IDH2, Isocitrate dehydrogenase in Gallus gallus

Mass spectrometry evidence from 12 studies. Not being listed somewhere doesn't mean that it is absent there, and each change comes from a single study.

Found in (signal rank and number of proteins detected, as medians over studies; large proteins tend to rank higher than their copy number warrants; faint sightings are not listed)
- liver: rank 50 of 3300 (2 studies, 14 to 86)
- DT40 cells: rank 90 of 5100 (2 studies, 73 to 110)
- midbrain: rank 110 of 5800 (1 study)
- skeletal muscle: rank 59 of 1000 (1 study)
- brain: rank 160 of 6300 (1 study)
- bursa of Fabricius (Gallus gallus with Reticuloendotheliosis virus): rank 180 of 5600 (1 study)
- chondrogenic micromass culture: rank 200 of 5900 (1 study)
- embryonic fibroblasts: rank 270 of 2300 (1 study)
- breast muscle: rank 120 of 400 (1 study)

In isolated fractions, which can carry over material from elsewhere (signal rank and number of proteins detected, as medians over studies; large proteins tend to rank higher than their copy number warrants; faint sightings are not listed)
- pectoralis major muscle, sarcoplasmic reticulum: rank 110 of 1700 (1 study)
- DT40 cells, chromatin: rank 680 of 4200 (1 study)

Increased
- day 6 vs day 1 of chondrogenic culture [chondrogenic micromass cultures from chicken embryonic limb bud chondroprogenitor cells]: 1.5x (n=3)

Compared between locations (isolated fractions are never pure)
- migrasomes (trypsin) vs cell body [Gallus gallus embryo cells]: 2.1x higher (n=2)